CG9306 (NADH dehydrogenase [ubiquinone] 1 beta subcomplex subunit 9) in Drosophila melanogaster [Q9VJZ4]

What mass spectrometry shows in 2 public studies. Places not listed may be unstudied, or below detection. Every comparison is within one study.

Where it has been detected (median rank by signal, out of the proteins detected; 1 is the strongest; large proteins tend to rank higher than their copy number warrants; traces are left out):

female reproductive tract; rank 440 of 1700 (1 study)
male accessory gland; rank 580 of 1500 (1 study)
whole body; rank 1300 of 3100 (1 study)